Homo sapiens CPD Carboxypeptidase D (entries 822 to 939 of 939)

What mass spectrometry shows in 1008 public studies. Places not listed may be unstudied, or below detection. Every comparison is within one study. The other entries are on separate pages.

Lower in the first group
  long-term estrogen deprivation vs parental regular medium [human MCF7 breast cancer cells]: 2.2x (n=3)
  IFNγ (250 U/ml, 48 h) vs untreated [human MD55A3 melanoma cells]: 5.1x (n=2)
  CD44 siRNA knockdown vs control [human MDA-MB-231 breast cancer cells]: 1.4x (n=3)
  Melbourne Medium vs conventional DMEM, both in 2D culture [human MDA-MB-231 breast cancer cells]: 2.3x (n=4)
  YKL-06-102 (24 h) vs DMSO [human MM.1S multiple myeloma cells]: 1.6x (n=2)
  day 10 vs day 1 of differentiation, without IGF1 [primary human myotubes differentiated in culture from skeletal muscle myoblasts in serum-free medium]: 1.7x (n=4)
  day 120 vs day 40 in hSYN1::dTomato+ neurons [hSYN1::dTomato-positive cells FACS-sorted from telencephalic organoids grown from human H9 dual reporter stem cells]: 1.9x (n=3)
  BCL2 inhibitor (72 h) vs DMSO [human high-grade serous ovarian cancer cells]: 2.7x (n=3)
  MEK inhibitor (72 h) vs DMSO [human high-grade serous ovarian cancer cells]: 2.4x (n=3)
  compound T (48 h) vs DMSO [human PC3 cells]: 1.7x (n=3)
  diclofenac (6 h) vs untreated [primary human hepatocytes in culture]: 1.6x (n=3)
  interleukin-6 plus diclofenac vs interleukin-6 alone (6 h) [primary human hepatocytes in culture]: 1.6x (n=3)
  STAU1 knockdown vs control [human RD embryonal rhabdomyosarcoma cells]: 2.1x (n=3)
  day 8 vs day 0 of neuronal induction, 2D culture [human ReNcell neural stem cells differentiated into neurons]: 1.3x (n=2)
  day 18 vs day 0 of neuronal induction, 2D culture [human ReNcell neural stem cells differentiated into neurons]: 1.3x (n=2)
  day 3 vs day 0 of neuronal induction, 3D culture [human ReNcell neural stem cells differentiated into neurons]: 1.6x (n=2)
  day 8 vs day 0 of neuronal induction, 3D culture [human ReNcell neural stem cells differentiated into neurons]: 1.6x (n=2)
  day 18 vs day 0 of neuronal induction, 3D culture [human ReNcell neural stem cells differentiated into neurons]: 1.6x (n=2)
  10 µM TCBPA vs DMSO (4 days) [in vitro differentiated human SGBS adipocytes]: 1.5x (n=4)
  10 µM TBBPA vs DMSO (8 days) [in vitro differentiated human SGBS adipocytes]: 1.9x (n=4)
  10 µM TCBPA vs DMSO (8 days) [in vitro differentiated human SGBS adipocytes]: 1.5x (n=4)
  retinoic acid then retinoic acid plus TPA in 10% FBS for 6 days vs undifferentiated [human SH-SY5Y neuroblastoma cells]: 1.6x (n=3)
  10-fold excess cysteine vs complete medium (24 h) [human SKBR3 cells]: 3.1x (n=3)
  West Nile virus infection vs mock [human SK-N-SH neuroblastoma cells]: 1.9x (n=3)
  MVA infection (4 h) vs mock-infected (4 h) [PMA-differentiated human THP-1 macrophages]: 1.7x (n=2)
  MVA infection (12 h) vs mock-infected (12 h) [PMA-differentiated human THP-1 macrophages]: 2.4x (n=2)
  MVA infection with cytosine arabinoside (12 h) vs mock-infected (12 h) [PMA-differentiated human THP-1 macrophages]: 2.5x (n=2)
  heat-inactivated MVA (12 h) vs mock-infected (12 h) [PMA-differentiated human THP-1 macrophages]: 1.5x (n=2)
  32 °C vs 37 °C in CPSF6 knockdown cells [human U-2 OS osteosarcoma cells]: 1.7x (n=4)
  recipients 4 weeks after transplantation vs donors before transplantation [urine of people in living kidney transplantation]: 2.8x (n=23)
  reconditioning with whole blood vs decellularized [tissue-engineered human veins]: 1.3x (n=15)

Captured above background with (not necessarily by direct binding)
  FLAG-SPSB1 pull-down vs empty vector pull-down [anti-FLAG pull-downs from human 293FT cells]: 19x (n=4)
  HA-calnexin pull-down vs HA tag alone, mock-infected [anti-HA pull-downs from human A549 cells constitutively expressing HA-tagged proteins]: 3000x (n=4)
  HA-SARS-CoV-2 ORF3 pull-down vs control pull-down [anti-HA pull-downs from human A549 cells expressing HA-tagged viral proteins]: 14x (n=4)
  HA-SARS-CoV-2 NSP6 pull-down vs control pull-down [anti-HA pull-downs from human A549 cells expressing HA-tagged viral proteins]: quantified only in SARS2 NSP6 (n=4)
  wild-type KRAS PhastID pull-down vs no-bait control [PhastID proximity-labeling streptavidin pull-downs from human A549 cells]: 11x (n=3)
  KRAS G12D PhastID pull-down vs no-bait control [PhastID proximity-labeling streptavidin pull-downs from human A549 cells]: 6.8x (n=3)
  KRAS G12V PhastID pull-down vs no-bait control [PhastID proximity-labeling streptavidin pull-downs from human A549 cells]: 7.2x (n=3)
  CD9-TurboID vs cytosolic TurboID, 30 min biotin [streptavidin pull-downs of biotinylated proteins from CD9-knockout human A549 lung epithelial cells]: quantified only in CD9 uninfected 30 min (n=3)
  CD9-TurboID vs cytosolic TurboID, 60 min biotin [streptavidin pull-downs of biotinylated proteins from CD9-knockout human A549 lung epithelial cells]: quantified only in CD9 uninfected 60 min (n=3)
  CD9-TurboID vs cytosolic TurboID, 240 min biotin [streptavidin pull-downs of biotinylated proteins from CD9-knockout human A549 lung epithelial cells]: quantified only in CD9 uninfected 240 min (n=3)
  CLN3-HA pull-down in complete medium vs control pull-down [anti-HA immunoprecipitates from human ARPE19 cells with doxycycline-inducible CLN3-HA]: quantified only in CLN3 basal (n=3)
  CLN3-HA pull-down under starvation vs control pull-down [anti-HA immunoprecipitates from human ARPE19 cells with doxycycline-inducible CLN3-HA]: quantified only in CLN3 starved (n=3)
  TMEM192-HA Lyso-IP of wild type cells vs cells without HA tag [anti-HA Lyso-IP from human ARPE19 cells]: 2.9x (n=4)
  StcE E447D pull-down vs unenriched lysate [StcE E447D mucin pull-downs from human Capan-2 pancreatic cancer cell lysate vs human Capan-2 pancreatic cancer cell lysate]: 280x (n=3)
  x-alk-TA probe with UV vs without UV [neutravidin pull-downs of clicked probe-labeled proteins from human epithelial cancer cells]: 2.1x (n=4)
  HA lysosome IP vs FLAG control IP, both mepazine-treated [lysosome immunoprecipitates (LysoIP, HA-tagged) from patient-derived glioblastoma stem-like cells vs FLAG-tag control immunoprecipitates from patient-derived glioblastoma stem-like cells]: quantified only in HA mepazine (n=4)
  anti-Protrudin immunoprecipitation vs no-antibody control [immunoprecipitates from DSP-crosslinked human HCT116 cells]: 4.9x (n=3)
  FLAG-ACAD11 pull-down vs empty vector control pull-down [anti-FLAG pull-downs from human HEK293 cells]: 3x (n=5)
  Kir2.1 wild-type BioID vs transmembrane control BioID [BirA*-FLAG bait BioID streptavidin pull-downs from human Flp-In T-REx 293 cells]: 3x (n=3)
  Kir2.1 Δ314-315 mutant BioID vs transmembrane control BioID [BirA*-FLAG bait BioID streptavidin pull-downs from human Flp-In T-REx 293 cells]: 6.6x (n=3)
  EPHB6-BirA*-FLAG pull-down vs YFP-BirA*-FLAG control [streptavidin pull-downs from human Flp-In T-REx HEK293 cells expressing BirA* fusion proteins, treated with tetracycline and biotin]: 14x (n=3)
  EGFP-MAST1 truncation mast27 pull-down vs EGFP alone [GFP-Trap pull-downs from human HEK293 cells overexpressing EGFP-tagged constructs]: 43x (n=3)
  EGFP-MAST1 truncation mast116 pull-down vs EGFP alone [GFP-Trap pull-downs from human HEK293 cells overexpressing EGFP-tagged constructs]: 46x (n=3)
  EGFP-MAST1 truncation mast168 pull-down vs EGFP alone [GFP-Trap pull-downs from human HEK293 cells overexpressing EGFP-tagged constructs]: 46x (n=3)
  TurboID-TMEM192 vs cytosolic TurboID-NES, both after starvation and replenishment [streptavidin pull-downs of biotinylated proteins from human Flp-In T-REx 293 cells expressing TurboID fusions]: quantified only in TMEM192 replenished (n=3)
  anti-SSBP1 antibody vs control IgG [antibody-guided proximity-labeling pull-downs from human HEK293T cells]: quantified only in SSBP1 antibody (n=3)
  ALFA-calnexin pull-down vs empty vector pull-down [anti-ALFA pull-downs from human HEK293T CNX knockout cells]: quantified only in ALFA-CNX (n=3)
  TMEM192-3xHA vs TMEM192-2xFLAG IP, in parental cells [lysosome immunoprecipitations from human 293T cells expressing tagged TMEM192]: 3.4x (n=4)
  TMEM192-3xHA vs TMEM192-2xFLAG IP, in TECPR2 mutant cells [lysosome immunoprecipitations from human 293T cells expressing tagged TMEM192]: 2.9x (n=4)
  biotinylated glycoproteins vs non-biotinylated background, parental cells [culture medium of human 293T cells]: 5x (n=4)
  biotinylated glycoproteins vs non-biotinylated background, TECPR2 mutant cells [culture medium of human 293T cells]: 52x (n=4); this study has 2 more such comparisons
  YnPal probe vs palmitic acid control [NeutrAvidin pull-downs of clicked lipid-probe-labelled proteins from human HEK293T cells]: 17x (n=2)
  late endosome/lysosome APEX2 (LAMTOR1) vs cytosolic APEX2 (NES) [streptavidin pull-downs of APEX2-biotinylated proteins from human HEK293T cells]: 3.3x (n=3)
  wild-type FLAG-TMEM106B pull-down vs negative control [anti-FLAG pull-downs from human HEK293T cells transiently transfected with 3xFLAG-TMEM106B]: 2.4x (n=3)
  FLAG-TMEM106B K3A/K14A pull-down vs negative control [anti-FLAG pull-downs from human HEK293T cells transiently transfected with 3xFLAG-TMEM106B]: 2.6x (n=3)
  PLD3-FLAG pull-down vs untagged PLD3 control [anti-FLAG pull-downs from human HEK293T cells co-expressing PLD3 and FICD]: quantified only in PLD3-FLAG bait (n=3)
  EMC1-myc (Bpa variants) pull-down vs empty vector control [anti-myc pull-downs from human HEK293T cells]: 3.6x (n=4)
  EPHA2-BirA*-FLAG BioID vs YFP-BirA*-FLAG control [streptavidin pull-downs from human HEK293 T-REx cells expressing BirA*-FLAG fusions, induced with tetracycline and treated with biotin]: 31x (n=3)
  hydroxylamine-treated vs no-hydroxylamine control, oleic acid-treated cells [acyl-biotin exchange pull-downs from human umbilical vein endothelial cells (HUVEC)]: quantified only in OA +HA (n=2)
  Kv1.3-TurboID fusion pull-down vs non-TurboID control pull-down [streptavidin pull-downs of biotinylated proteins from human Jurkat T cells]: quantified only in Kv1.3-TurboID (n=3)
  StcE E447D pull-down vs unenriched lysate [StcE E447D mucin pull-downs from human K562 leukemia cell lysate vs human K562 leukemia cell lysate]: 24x (n=3)
  APH1A-miniTurbo pull-down vs GFP-miniTurbo, both DMSO [streptavidin pull-downs of miniTurbo proximity labelling in human KBM7 cells]: 3.7x (n=3)
  Flag-UBL3 pull-down vs Flag-UBL3 C113/114A mutant pull-down [anti-FLAG pull-downs from human MDA-MB-231 cells]: 10x (n=3)
  Ac4GalNAz-labelled pull-down vs vehicle (DMSO) pull-down [streptavidin pull-downs of newly synthesized extracellular matrix proteins from human NCI-H358 lung carcinoma cells grown in decellularized rat lung scaffolds]: 43x (n=3)
  StcE E447D pull-down vs unenriched lysate [StcE E447D mucin pull-downs from human OVCAR-3 ovarian cancer cell lysate vs human OVCAR-3 ovarian cancer cell lysate]: 18x (n=3)
  endocytosed biotinylated capture vs control capture, hypoxia [streptavidin pull-downs from patient-derived glioblastoma culture U3047MG]: 7.4x (n=3)
  endocytosed biotinylated capture vs control capture, hypoxia [streptavidin pull-downs from patient-derived glioblastoma culture U3017MG]: 21x (n=3)
  StcE E447D pull-down vs unenriched lysate [StcE E447D mucin pull-downs from human SK-BR-3 breast cancer cell lysate vs human SK-BR-3 breast cancer cell lysate]: 310x (n=3)
  endocytosed biotinylated capture vs control capture, normoxia [streptavidin pull-downs from human U87MG glioma cells]: quantified only in Endocytosed normoxia (n=3)
  endocytosed biotinylated capture vs control capture, hypoxia [streptavidin pull-downs from human U87MG glioma cells]: quantified only in Endocytosed hypoxia (n=3)
  Rab27a-APEX2 pull-down vs NES-APEX2 pull-down [streptavidin pull-downs of biotinylated proteins from human umbilical vein endothelial cells (HUVEC)]: 9.4x (n=3)
  Rab3b-APEX2 pull-down vs NES-APEX2 pull-down [streptavidin pull-downs of biotinylated proteins from human umbilical vein endothelial cells (HUVEC)]: 6.2x (n=3)

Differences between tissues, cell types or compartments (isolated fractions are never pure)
  embryonal carcinoma cells vs foreskin fibroblasts [Homo sapiens]: 1.6x higher (n=3)
  late vs early endosomes, infected without amphotericin B [Homo sapiens A549 cells]: 2.2x higher (n=3)
  density fraction 7 (mitochondria-enriched EVs) vs fraction 4 (endo-lysosomal-enriched EVs) [extracellular vesicles isolated by density gradient from postmortem brain tissue of individuals with Alzheimer's disease]: 2.2x lower (n=8)
  isolated cerebral vessels vs bulk cortical tissue [cortical brain tissue of healthy adult humans]: 2.1x higher (n=4)
  non-vesicular fraction vs small EVs [conditioned medium of human DiFi colorectal cancer cells grown in a 3D hollow-fiber bioreactor]: quantified only in Small EVs (n=4)
  fibroblasts vs iPSCs [Homo sapiens]: 1.9x higher (n=3)
  HCT116 vs HCT15 cells, both with BSA vehicle [Homo sapiens]: 1.7x higher (n=6)
  nuclear fraction vs cytoplasmic fraction [Homo sapiens HEK293F cells]: 3.9x lower (n=4)
  microsomes vs cell lysate [human HEK293T cells expressing cleavable epitope-tagged REEP5]: 2.6x higher (n=3)
  microsomes vs cell lysate [human HEK293T cells expressing cleavable epitope-tagged SEC61b]: 3x higher (n=3)
  HepG2 cells vs PH5CH hepatocytes [Homo sapiens]: 1.6x higher (n=3)
  HLE cells vs PH5CH hepatocytes [Homo sapiens]: 1.8x lower (n=3)
  HT-29 cells vs iPSCs [Homo sapiens]: 1.4x higher (n=3)
  Huh-7 Lunet hepatoma cells vs HEK293 cells [Homo sapiens]: 2.2x higher (n=4)
  hiPS cells vs HEK293 cells, both carrying inducible KRAB-dCas9 [Homo sapiens]: 2x higher (n=3)
  neurites vs somata, wild-type ZNF804A [Homo sapiens iPSC-derived cortical neurons]: 1.9x lower (n=5)
  100,000 g pellet vs 10,000 g pellet [extracellular vesicles from conditioned medium of human Jurkat cells]: 12x higher (n=3)
  MCF-7 vs HEK293 cells [Homo sapiens]: 4.1x lower (n=3)
  MoVes vs small EVs [extracellular vesicles from human MDA-MB-231 breast cancer cells]: 1.9x higher (n=3)
  islets vs exocrine tissue, non-pregnant [Homo sapiens]: 3x higher (n=6)
  RKO cells vs iPSCs [Homo sapiens]: 1.6x lower (n=3)
  extruded nanovesicles vs whole cell lysate [Homo sapiens trophectoderm stem cells]: 3.1x higher (n=5)

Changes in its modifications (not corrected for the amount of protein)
  K1047 acetylation (O75976): HDAC3 knockout with catalytically inactive HDAC3 vs wild type [human HAP1 cells]: 1.4x lower (n=3)
  S1361 phosphorylation (O75976): cisplatin for 24 h vs untreated, V5-CT45 cells [human OVCAR5 ovarian cancer cells]: quantified only in CT45 untreated (n=4)
  T1368 phosphorylation (O75976): CT45 siRNA vs control siRNA, untreated [human 59M ovarian cancer cells]: 1.8x lower (n=4)
  T1368 phosphorylation (O75976): CT45 siRNA vs control siRNA, carboplatin [human 59M ovarian cancer cells]: 1.7x lower (n=4)
  T1368 phosphorylation (O75976): cisplatin for 24 h vs untreated, V5 control cells [human OVCAR5 ovarian cancer cells]: 1.8x higher (n=4)
  T1368 phosphorylation (O75976): cisplatin for 24 h vs untreated, V5-CT45 cells [human OVCAR5 ovarian cancer cells]: 2.2x higher (n=4)
  T1368 phosphorylation (O75976): USP7 inhibitor (4 h) vs untreated [human retinal pigment epithelial cells]: 1.6x lower (n=2)
  T1368 phosphorylation (O75976): 2 µM rosiglitazone vs solvent control [differentiated human SGBS adipocytes at day 12]: 3.5x higher (n=4)
  T1370 phosphorylation (O75976): CT45 siRNA vs control siRNA, untreated [human 59M ovarian cancer cells]: 1.8x lower (n=4)
  T1370 phosphorylation (O75976): CT45 siRNA vs control siRNA, carboplatin [human 59M ovarian cancer cells]: 1.7x lower (n=4)
  T1370 phosphorylation (O75976): cisplatin for 24 h vs untreated, V5 control cells [human OVCAR5 ovarian cancer cells]: 1.8x higher (n=4)
  T1370 phosphorylation (O75976): cisplatin for 24 h vs untreated, V5-CT45 cells [human OVCAR5 ovarian cancer cells]: 2.2x higher (n=4)
  T1370 phosphorylation (O75976): 2 µM rosiglitazone vs solvent control [differentiated human SGBS adipocytes at day 12]: 10x higher (n=4)